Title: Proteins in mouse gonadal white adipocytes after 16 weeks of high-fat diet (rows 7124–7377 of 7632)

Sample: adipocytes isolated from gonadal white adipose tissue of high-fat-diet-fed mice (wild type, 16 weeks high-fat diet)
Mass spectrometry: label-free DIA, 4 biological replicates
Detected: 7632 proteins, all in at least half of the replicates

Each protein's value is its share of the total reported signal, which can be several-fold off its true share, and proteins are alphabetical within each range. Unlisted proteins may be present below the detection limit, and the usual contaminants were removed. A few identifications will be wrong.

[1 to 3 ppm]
A630001G21Rik RIKEN cDNA A630001G21 gene
Abcb1b ATP-dependent translocase ABCB1
Abcg3 ATP-binding cassette sub-family G member 3
Accs 1-aminocyclopropane-1-carboxylate synthase-like protein 1
Acot1 Acyl-coenzyme A thioesterase 1
Actn2 Alpha-actinin-2
Adam12 Disintegrin and metalloproteinase domain-containing protein 12
Add2 Beta-adducin
Aebp1 Adipocyte enhancer-binding protein 1
Akap7 A-kinase anchor protein 7 isoform gamma
Akap9 A kinase anchor protein 9
Ankh Mineralization regulator ANKH
Ankrd13b Ankyrin repeat domain-containing protein 13B
Ano8 Anoctamin-8
Arhgef28 Rho guanine nucleotide exchange factor 28
Arid2 AT-rich interactive domain-containing protein 2
Ark2n Arkadia (RNF111) N-terminal like PKA signaling regulator 2N
Arl6ip4 ADP-ribosylation factor-like protein 6-interacting protein 4
Asb3 Ankyrin repeat and SOCS box protein 3
Atf7 Cyclic AMP-dependent transcription factor ATF-7
Atxn1 Ataxin-1
B3galnt1 UDP-GalNAc:beta-1,3-N-acetylgalactosaminyltransferase 1
B3gnt8 UDP-GlcNAc:betaGal beta-1,3-N-acetylglucosaminyltransferase 8
Bcl6 B-cell lymphoma 6 protein homolog
Bod1 Biorientation of chromosomes in cell division protein 1
Brd8 Bromodomain-containing protein 8
Brd9 Bromodomain-containing protein 9
Btbd9 BTB/POZ domain-containing protein 9
Camkmt Calmodulin-lysine N-methyltransferase
Ccdc117 Coiled-coil domain-containing protein 117
Ccdc9b Coiled-coil domain-containing protein 9B
Cd200r4 Cell surface glycoprotein CD200 receptor 4
Cd209d CD209 antigen-like protein D
Cd86 T-lymphocyte activation antigen CD86
Cdk12 Cyclin-dependent kinase 12
Cdk16 Cyclin-dependent kinase 16
Cdr2l Cerebellar degeneration-related protein 2-like
Cep128 Centrosomal protein of 128 kDa
Cep41 Centrosomal protein of 41 kDa
Chac2 Putative glutathione-specific gamma-glutamylcyclotransferase 2
Cip2a Protein CIP2A
Clnk Cytokine-dependent hematopoietic cell linker
Clock Circadian locomoter output cycles protein kaput
Cplane1 Ciliogenesis and planar polarity effector 1
Csnk1e Casein kinase I isoform epsilon
Cspp1 Centrosome and spindle pole associated protein 1
Cwc25 Pre-mRNA-splicing factor CWC25 homolog
Cyp2b10 Cytochrome P450 2B10
Dapk2 Death-associated protein kinase 2
Ddx10 Probable ATP-dependent RNA helicase DDX10
Ddx52 Probable ATP-dependent RNA helicase DDX52
Dennd4a DENN domain containing 4A
Dgka Diacylglycerol kinase alpha
Dgkq Diacylglycerol kinase theta
Dhrs13 Dehydrogenase/reductase SDR family member 13
Dhx34 Probable ATP-dependent RNA helicase DHX34
Dhx57 Putative ATP-dependent RNA helicase DHX57
Dlgap5 Disks large-associated protein 5
Dnaaf10 Dynein axonemal assembly factor 10
Dnah6 Dynein, axonemal, heavy chain 6
Dnajc28 DnaJ homolog subfamily C member 28
Dnph1 5-hydroxymethyl-dUMP N-hydrolase
Dot1l Histone-lysine N-methyltransferase, H3 lysine-79 specific
Dvl1 Segment polarity protein dishevelled homolog DVL-1
Eapp E2F-associated phosphoprotein
Efhc1 EF-hand domain-containing protein 1
Eif4enif1 Eukaryotic translation initiation factor 4E transporter
Elac1 Zinc phosphodiesterase ELAC protein 1
Elk3 ETS domain-containing protein Elk-3
Entpd4 Ectonucleoside triphosphate diphosphohydrolase 4
Ezh1 Histone-lysine N-methyltransferase EZH1
Fam117b Protein FAM117B
Fam120b Constitutive coactivator of peroxisome proliferator-activated receptor gamma
Fam174a Membrane protein FAM174A
Fam219b Protein FAM219B
Fam234b Protein FAM234B
Fem1aa Protein fem-1 homolog A-A
Fem1b Protein fem-1 homolog B
Fhip2b FHF complex subunit HOOK-interacting protein 2B
Fiz1 Flt3-interacting zinc finger protein 1
Flywch1 FLYWCH-type zinc finger-containing protein 1
Fsd1l FSD1-like protein
Gas6 Growth arrest-specific protein 6
Gins3 DNA replication complex GINS protein PSF3
Gins4 DNA replication complex GINS protein SLD5
Glipr1 Glioma pathogenesis-related protein 1
Gm4952 Glycine N-acyltransferase-like protein
Gpc6 Glypican-6
Gramd1a Protein Aster-A
Gtpbp6 Putative GTP-binding protein 6
Haus3 HAUS augmin-like complex subunit 3
Haus7 HAUS augmin-like complex subunit 7
Helz2 3'-5' exoribonuclease HELZ2
Hide1 Protein HIDE1
Hus1b Checkpoint protein HUS1B
Igf2 Insulin-like growth factor 2
Islr Immunoglobulin superfamily containing leucine-rich repeat protein
Itpripl1 Inositol 1,4,5-trisphosphate receptor-interacting protein-like 1
Itpripl2 Inositol 1,4,5-trisphosphate receptor-interacting protein-like 2
Jak2 Tyrosine-protein kinase JAK2
Jmy Junction-mediating and -regulatory protein
Josd2 Josephin-2
Kat6a Histone acetyltransferase KAT6A
Kdm1b Lysine-specific histone demethylase 1B
Kif1a Kinesin-like protein KIF1A
Kif27 Kinesin-like protein KIF27
Kin DNA/RNA-binding protein KIN17
Klhl15 Kelch-like protein 15
Klkb1 Plasma kallikrein
Kptn KICSTOR complex protein kaptin
Ksr1 Kinase suppressor of Ras 1
Lats1 Serine/threonine-protein kinase LATS1
Lcor Ligand dependent nuclear receptor corepressor
Lin54 Protein lin-54 homolog
Lrrc58 Leucine-rich repeat-containing protein 58
Lrrc71 Leucine-rich repeat-containing protein 71
LRWD1 Leucine-rich repeat and WD repeat-containing protein 1
Ltbr Tumor necrosis factor receptor superfamily member 3
Lyrm9 LYR motif-containing protein 9
Map4k1 Mitogen-activated protein kinase kinase kinase kinase 1
Map7 Ensconsin
Mapk8 Mitogen-activated protein kinase 8
Mast2 Microtubule-associated serine/threonine-protein kinase 2
Mast4 Microtubule-associated serine/threonine-protein kinase 4
Med13 Mediator of RNA polymerase II transcription subunit 13
Med27 Mediator of RNA polymerase II transcription subunit 27
Meox1 Homeobox protein MOX-1
Mfsd6 Major facilitator superfamily domain-containing protein 6
Mgam Sucrase-isomaltase, intestinal
Mis18bp1 Mis18-binding protein 1
Mitd1 MIT domain-containing protein 1
Mlx Max-like protein X
Msrb1 Methionine-R-sulfoxide reductase B1
Mto1 5-taurinomethyluridine-[tRNA] synthase subunit MTO1, mitochondrial
Mup18 Major urinary protein 18
Nanp N-acylneuraminate-9-phosphatase
Nbr1 Next to BRCA1 gene 1 protein
Ncapg2 Condensin-2 complex subunit G2
Ncaph2 Condensin-2 complex subunit H2
Nfatc3 Nuclear factor of activated T-cells, cytoplasmic 3
Nfx1 Transcriptional repressor NF-X1
Nin Ninein
Nol4l Nucleolar protein 4-like
Nus1 Dehydrodolichyl diphosphate synthase complex subunit Nus1
Oasl2 2'-5'-oligoadenylate synthase-like protein 2
Obox1 Oocyte-specific homeobox protein 1
P2ry6 P2Y purinoceptor 6
P33monox Putative monooxygenase p33MONOX
Pank1 Pantothenate kinase 1
Pcf11 Pre-mRNA cleavage complex 2 protein Pcf11
Per1 Period circadian protein homolog 1
Phf10 PHD finger protein 10
Phf23 PHD finger protein 23
Phldb2 Pleckstrin homology-like domain family B member 2
Plxna4 Plexin-A4
Polr3a DNA-directed RNA polymerase subunit
Polr3b DNA-directed RNA polymerase III subunit RPC2
Polr3d DNA-directed RNA polymerase III subunit RPC4
Polr3e DNA-directed RNA polymerase III subunit RPC5
Pomt1 Protein O-mannosyl-transferase 1
Pramel23 PRAME like 23
Prkag2 5'-AMP-activated protein kinase subunit gamma-2
Prmt6 Protein arginine N-methyltransferase 6
Prmt9 Protein arginine N-methyltransferase 9
Prr12 Proline-rich protein 12
Psd3 Pleckstrin and Sec7 domain containing 3
Q8BGC1 UPF0489 protein C5orf22 homolog
Q9D9H8 Mitochondrial protein C2orf69 homolog
Qpct Glutaminyl-peptide cyclotransferase
R3hdm4 R3H domain-containing protein 4
Rab27b Ras-related protein Rab-27B
Ramp2 Receptor activity-modifying protein 2
Rbl2 Retinoblastoma-like protein 2
Rbm12b2 RNA-binding protein 12B-B
Rbm43 RNA-binding protein 43
Rbm45 RNA-binding protein 45
Rbmx2 RNA-binding motif protein, X-linked 2
Rgs5 Regulator of G-protein signaling 5
Rhoj Rho-related GTP-binding protein RhoJ
Rnf216 E3 ubiquitin-protein ligase RNF216
Rnf220 E3 ubiquitin-protein ligase Rnf220
Robo4 Roundabout homolog 4
S100b Protein S100-B
Sacs Sacsin
Scn4b Sodium channel regulatory subunit beta-4
Sdad1 Protein SDA1 homolog
Sde2 Splicing regulator SDE2
Sema4d Semaphorin-4D
Senp1 Sentrin-specific protease 1
Serac1 Protein SERAC1
Sirt1 NAD-dependent protein deacetylase sirtuin-1
Slc25a16 Solute carrier family 25 member 16
Slc25a28 Mitoferrin-2
Slc25a32 Solute carrier family 25 member 32
Slc27a3 Long-chain fatty acid transport protein 3
Slc39a1 Zinc transporter ZIP1
Slc39a14 Metal cation symporter ZIP14
Slc49a3 Solute carrier family 49 member A3
Slc67a1 Solute carrier family 22 member 18
Slc7a7 Y+L amino acid transporter 1
Smc6 Structural maintenance of chromosomes protein 6
Smg5 Nonsense-mediated mRNA decay factor SMG5
Snx33 Sorting nexin-33
Sppl2b Signal peptide peptidase-like 2B
Spryd3 SPRY domain containing 3
St3gal4 CMP-N-acetylneuraminate-beta-galactosamide-alpha-2,3-sialyltransferase 4
St6gal1 Beta-galactoside alpha-2,6-sialyltransferase 1
Stard13 StAR-related lipid transfer protein 13
Stard4 StAR-related lipid transfer protein 4
Stau2 Double-stranded RNA-binding protein Staufen homolog 2
Stk17b Serine/threonine-protein kinase 17B
Ston1 Stonin-1
Stradb STE20-related kinase adapter protein beta
Tada1 Transcriptional adapter 1
Tada3 Transcriptional adapter 3
TCAIM T-cell activation inhibitor, mitochondrial
Tcf20 Transcription factor 20
Terf2ip Telomeric repeat-binding factor 2-interacting protein 1
Tesk1 Dual specificity testis-specific protein kinase 1
Tfcp2 Alpha-globin transcription factor CP2
Thbs2 Thrombospondin-2
Tirap Toll/interleukin-1 receptor domain-containing adapter protein
Tnfaip3 Tumor necrosis factor alpha-induced protein 3
Tnfrsf1a Tumor necrosis factor receptor superfamily member 1A
Tnrc6a Trinucleotide repeat-containing gene 6A protein
Togaram1 TOG array regulator of axonemal microtubules protein 1
Trak1 Trafficking kinesin-binding protein 1
Trerf1 Transcriptional-regulating factor 1
Trit1 tRNA dimethylallyltransferase
Tut1 Speckle targeted PIP5K1A-regulated poly(A) polymerase
Ugcg Ceramide glucosyltransferase
Ulk1 Serine/threonine-protein kinase ULK1
Uqcc5 Ubiquinol-cytochrome c reductase complex assembly factor 5
Usb1 U6 snRNA phosphodiesterase 1
Ush2A Usherin
Usp34 Ubiquitin carboxyl-terminal hydrolase 34
Utp3 Something about silencing protein 10
Vcf1 VCP nuclear cofactor family member 1
Vcpkmt Protein N-lysine methyltransferase METTL21D
Vill Villin-like protein
Vps13b Intermembrane lipid transfer protein VPS13B
Wdr89 WD repeat-containing protein 89
Xpc DNA repair protein complementing XP-C cells homolog
Ybx2 Y box protein 2
Zbp1 Z-DNA-binding protein 1
Zbtb46 Zinc finger and BTB domain-containing protein 46
Zdhhc6 Palmitoyltransferase ZDHHC6
Zfand3 AN1-type zinc finger protein 3
Zfand5 AN1-type zinc finger protein 5
Zfp286 Zinc finger protein 286
Zfp512b Zinc finger protein 512B
Zfp799 Zinc finger protein 799
Zmym4 Zinc finger MYM-type protein 4
Znf771 Zinc finger protein 771